TBC1D10A, TBC1 domain family member 10A, Homo sapiens (entries 1 to 179 of 358)

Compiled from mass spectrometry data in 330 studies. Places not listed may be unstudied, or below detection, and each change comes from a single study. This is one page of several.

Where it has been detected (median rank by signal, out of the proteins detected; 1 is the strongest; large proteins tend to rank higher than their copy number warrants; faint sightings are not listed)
* 143B cells: #380 of 4500 (1 study)
* osteoblasts: #1700 of 7100 (1 study)
* Hs 578T cells: #1800 of 5800 (1 study)
* SK-MEL-28 cells: #2500 of 11000 (1 study)
* melanoma: #2100 of 7300 (3 studies, 1500 to 2200)
* bone marrow mesenchymal stem cells: #2200 of 7100 (1 study)
* mature monocyte-derived dendritic cells (Homo sapiens with human herpesvirus 1): #1600 of 3800 (1 study)
* urothelial cells: #2400 of 7500 (1 study)
* mature monocyte-derived dendritic cells: #1700 of 3800 (1 study)
* LM2 cells: #2500 of 7400 (1 study)
* urothelial cells (Homo sapiens with BK polyomavirus): #2500 of 7500 (1 study)
* SNU-C5 cells (Homo sapiens with Escherichia coli): #2800 of 9100 (1 study)
* MCF7 and T47D cells: #2500 of 7400 (1 study)
* monocyte-derived mature dendritic cells: #1900 of 3900 (1 study)
* brain organoids (Homo sapiens with Oropouche virus): #2200 of 5200 (1 study)
* SNU-C5 cells: #2700 of 8000 (1 study)
* renal proximal tubular epithelial cells: #2600 of 7500 (1 study)
* kidney tubulointerstitium: #2500 of 6800 (1 study)
* monocyte-derived mature dendritic cells (Homo sapiens with Human alphaherpesvirus 1): #2000 of 3900 (1 study)
* giant cell tumor of bone cells: #2600 of 7000 (1 study)
* kidney tubular epithelial cells: #3000 of 9200 (1 study)
* renal proximal tubular epithelial cells (Homo sapiens with BK polyomavirus): #2800 of 7500 (1 study)
* pericytes (Homo sapiens with Severe acute respiratory syndrome coronavirus 2): #2600 of 6500 (1 study)
* monocyte-derived mature dendritic cells (Homo sapiens with Human alphaherpesvirus 2): #2000 of 3900 (1 study)
* mature monocyte-derived dendritic cells (Homo sapiens with human herpesvirus 2): #2000 of 3800 (1 study)
* organotypic epidermis: #2700 of 6700 (1 study)
* pericytes (Homo sapiens with Human immunodeficiency virus 1 with Severe acute respiratory syndrome coronavirus 2): #2700 of 6500 (1 study)
* MRC-5 cells (Homo sapiens with Simian adenovirus Y25 with Severe acute respiratory syndrome coronavirus 2): #2600 of 5900 (1 study)
* pericytes: #2800 of 6500 (1 study)
* MRC-5 cells: #2700 of 5900 (1 study)
* brain: #2600 of 5500 (2 studies, 2000 to 3200)
* HEK293A cells: #2300 of 4400 (1 study)
* prostate cancer cells: #3500 of 9600 (1 study)
* osteosarcoma cells: #3000 of 7100 (1 study)
* RC-K8 cells: #3200 of 7800 (1 study)
* SaOS-2 cells: #3100 of 7000 (1 study)
* mesangial cells: #3000 of 6800 (1 study)
* 451Lu cells: #2300 of 4000 (1 study)
* 1321N1 cells: #3900 of 11000 (1 study)
* T cells: #2700 of 5300 (2 studies, 2300 to 3100)
* pancreatic cancer cell lines: #2200 of 3500 (1 study)
* 1BR3-hTERT cells: #3300 of 7400 (1 study)
* iPSC-derived astrocytes: #3200 of 6900 (2 studies, 2000 to 4500)
* placental villi (Homo sapiens with Zika virus): #2200 of 3200 (1 study)
* MCF-7 cells: #3300 of 7200 (11 studies, middle half 2900 to 3800)
* A-498 cells: #3400 of 7400 (1 study)
* kidney: #2600 of 4500 (3 studies, 2100 to 4000)
* pleura: #2900 of 5500 (1 study)
* esophagus: #3100 of 6000 (1 study)
* bronchial epithelial cells (Homo sapiens with Severe acute respiratory syndrome coronavirus 2): #2900 of 5400 (1 study)
* MDA-MB-468 cells: #3800 of 8800 (2 studies, 3200 to 4400)
* cancer-associated fibroblasts: #3300 of 6700 (2 studies, 3100 to 3600)
* hepatocytes: #2700 of 4500 (3 studies, 2500 to 3000)
* HMy2.C1R cells: #3600 of 7700 (1 study)
* T-ALL cells: #3500 of 7500 (1 study)
* GAMG cells: #3400 of 7000 (2 studies, 3000 to 3800)
* BT-20 cells: #3700 of 8100 (1 study)
* bronchial epithelial cells (Homo sapiens with Severe acute respiratory syndrome-related coronavirus): #3000 of 5400 (1 study)
* iPSC-derived microglia: #3400 of 6700 (2 studies, 3300 to 3400)
* proximal tubular epithelial cells: #3300 of 6400 (1 study)
* Jurkat cells: #3500 of 7500 (9 studies, middle half 2800 to 4000)
* HMC3 cells: #3700 of 8100 (2 studies, 3200 to 4200)
* Merkel cell carcinoma xenograft tumor (Homo sapiens with Mus musculus): #4300 of 11000 (1 study)
* LX-2 cells: #3600 of 7300 (2 studies, 3200 to 4000)
* iPSC-derived neurons: #3700 of 7600 (2 studies, 3600 to 3800)
* induced hepatocytes: #3200 of 5900 (1 study)
* bronchial epithelial cells: #3100 of 5500 (1 study)
* ovarian clear cell carcinoma cells: #3300 of 6100 (1 study)
* astrocytes: #3000 of 4800 (2 studies, 2300 to 3600)
* HFFF-TERT fibroblasts: #3600 of 6900 (2 studies, 2700 to 4400)
* skin organoid epidermis: #3600 of 7100 (1 study)
* OCI-Ly1 cells: #3800 of 7900 (1 study)
* SK-MEL-2 cells: #3500 of 6600 (1 study)
* pancreatic islets: #3600 of 6900 (1 study)
* kidney cortex: #3400 of 6200 (1 study)
* valve interstitial cells: #3800 of 7600 (1 study)
* lentoid bodies: #4000 of 8700 (1 study)
* ARPE-19 cells: #4000 of 8300 (1 study)
* bone marrow mesenchymal stromal cells: #3300 of 5800 (1 study)
* intestinal organoid monolayers (Homo sapiens with microbial community): #3500 of 6300 (1 study)
* prefrontal cortex: #4000 of 8500 (1 study)
* aortic smooth muscle cells: #3200 of 5300 (1 study)
* H441 cells: #3900 of 7700 (2 studies, 3700 to 4100)
* HFFF-TERT fibroblasts (Homo sapiens with Vaccinia virus): #3700 of 6900 (2 studies, 2800 to 4600)
* synovial fibroblasts: #3400 of 6000 (1 study)
* adrenal gland: #3500 of 6300 (1 study)
* MDA-MB-231 cells: #3700 of 6800 (8 studies, middle half 3000 to 4100)
* HAP1 cells: #4100 of 8600 (3 studies, 4000 to 4100)
* HPAC cells: #3500 of 6100 (1 study)
* NCI-H1975 cells: #3300 of 5500 (2 studies, 2000 to 4600)
* colon: #3100 of 4800 (1 study)
* DU145 cells: #3500 of 6000 (1 study)
* T2 cells: #3100 of 4700 (1 study)
* cultured adipocytes: #3500 of 6000 (1 study)
* iPSC-derived macrophages: #4300 of 9100 (1 study)
* HFF-1 cells (Homo sapiens with Human betaherpesvirus 5): #3200 of 5100 (1 study)
* induced neurons: #4100 of 8000 (2 studies, 3800 to 4300)
* embryoid bodies: #4300 of 8900 (1 study)
* granulosa cells: #3300 of 5200 (2 studies, 2900 to 3700)
* LNCaP cells: #3600 of 6300 (3 studies, 3000 to 5500)
* Huh7 cells (Homo sapiens with MERS coronavirus): #3800 of 6900 (1 study)
* AC16 cells: #3700 of 6500 (2 studies, 3600 to 3800)
* astrocytes (Homo sapiens with Severe acute respiratory syndrome coronavirus 2): #3500 of 5600 (1 study)
* mesenchymal stem cells: #3800 of 6900 (2 studies, 3100 to 4600)
* HFFF-TERT fibroblasts (Homo sapiens with human cytomegalovirus): #3500 of 5800 (1 study)
* vertebra bone marrow: #3400 of 5400 (1 study)
* prostate cancer organoids: #3900 of 7100 (1 study)
* HT-1080 cells: #4400 of 8900 (1 study)
* KM12 cells: #3800 of 6700 (1 study)
* ovarian tumor: #4400 of 8900 (1 study)
* CD4+ CAR-T cells: #3400 of 5100 (1 study)
* MEL202 R625G-DEG cells: #4200 of 7900 (1 study)
* intestinal epithelial cell monolayers: #3500 of 5500 (1 study)
* tumor: #3800 of 6200 (1 study)
* foreskin fibroblasts: #4500 of 8800 (1 study)
* mammary xenograft tumor (Homo sapiens with Mus musculus): #4300 of 8100 (1 study)
* astrocytes (Homo sapiens with Human immunodeficiency virus 1 with Severe acute respiratory syndrome coronavirus 2): #3600 of 5600 (1 study)
* fibroblasts: #4100 of 7500 (2 studies, 4100 to 4200)
* HaCaT cells: #4500 of 9000 (2 studies, 4400 to 4700)
* WM239A cells: #4100 of 7200 (1 study)
* synovial membrane: #4000 of 7000 (1 study)
* fibroblasts (Homo sapiens with Murine respirovirus): #4100 of 7300 (1 study)
* skin fibroblasts: #4100 of 7300 (2 studies, 3500 to 4700)
* kidney tubules: #3400 of 5000 (1 study)
* tonsil: #3400 of 5000 (1 study)
* cholangiocytes: #4200 of 7500 (1 study)
* iPSC-derived cardiomyocytes: #4500 of 8800 (2 studies, 1400 to 7600)
* T-REx-293 cells: #4600 of 8900 (1 study)
* LS180 cells: #5100 of 11000 (1 study)
* placenta barrier model: #4100 of 7000 (1 study)
* SW480 cells: #4100 of 7200 (4 studies, 3400 to 5600)
* Huh7 cells (Homo sapiens with SARS coronavirus): #3900 of 6500 (1 study)
* SNU-423 cells: #4000 of 6600 (1 study)
* U-87 MG cells: #4400 of 7900 (2 studies, 4300 to 4500)
* PC-3 cells: #4300 of 7500 (4 studies, 3900 to 5900)
* gingival fibroblasts (Homo sapiens with Human alphaherpesvirus 1): #3600 of 5200 (1 study)
* pelvis bone marrow: #3700 of 5500 (1 study)
* Calu-3 cells (Homo sapiens with Severe acute respiratory syndrome coronavirus 2): #4300 of 7400 (3 studies, 2900 to 5000)
* lung adenocarcinoma cells: #4200 of 7100 (2 studies, 3700 to 4800)
* transplanted colon organoids: #4100 of 6700 (1 study)
* HEK293T cells: #4500 of 8000 (10 studies, middle half 3600 to 5500)
* microglia: #4300 of 7200 (1 study)
* CD4+ T cells: #4400 of 7700 (2 studies)
* GSC456 glioblastoma stem cells: #4300 of 7000 (1 study)
* U2OS cells: #4300 of 7200 (6 studies, 2900 to 5400)
* cancer cell lines: #4100 of 6600 (1 study)
* RCC4 cells: #4100 of 6300 (1 study)
* MM.1S cells: #4500 of 7600 (2 studies, 3600 to 5400)
* NCI-H292 cells: #3900 of 6000 (1 study)
* monocyte-derived macrophages: #3900 of 5800 (2 studies)
* 22Rv1 cells: #4100 of 6200 (2 studies, 3000 to 5100)
* HCT116 cells: #4400 of 7200 (9 studies, middle half 3800 to 5200)
* breast tumor: #4200 of 6700 (1 study)
* NALM-6 cells: #4700 of 8100 (1 study)
* iPSC-derived endothelial cells: #4200 of 6700 (1 study)
* CD8+ CAR-T cells: #4100 of 6400 (1 study)
* dermal microvascular endothelial cells: #4200 of 6700 (2 studies, 3900 to 4500)
* N/TERT-1 keratinocytes: #4300 of 6900 (1 study)
* peripheral blood mononuclear cells: #4000 of 5900 (3 studies, 3600 to 4600)
* IMR-90 cells: #4500 of 7500 (1 study)
* enteroids: #4100 of 6300 (1 study)
* metastatic pancreatic ductal adenocarcinoma tumor: #4300 of 7000 (1 study)
* K562 cells: #4600 of 7900 (4 studies, 4000 to 5700)
* RKO cells: #4400 of 7300 (3 studies, 3400 to 4900)
* LPS141 cells: #4200 of 6600 (1 study)
* pancreas: #4200 of 6400 (1 study)
* SU.86.86 cells: #4600 of 7900 (1 study)
* KBM-7 cells: #4600 of 7500 (1 study)
* dermal fibroblasts: #4000 of 5900 (3 studies, 3500 to 5600)
* colon goblet cells: #4300 of 6800 (1 study)
* BT-474 cells: #4700 of 8000 (2 studies, 4200 to 5200)
* iPSC-derived astrocytes (Homo sapiens with JC polyomavirus): #4600 of 7600 (1 study)
* MCF10A cells: #4500 of 7300 (4 studies, 3900 to 5000)
* HEK293 cells: #4800 of 8200 (12 studies, middle half 4100 to 5400)
* lung tumor: #4400 of 6800 (2 studies, 3900 to 4900)
* MOLT-4 cells: #4200 of 6100 (1 study)
* H1299 cells: #4600 of 7500 (2 studies, 3800 to 5400)
* LNCaP AI cells: #4400 of 6700 (1 study)
* BJ-5ta cells: #4300 of 6400 (1 study)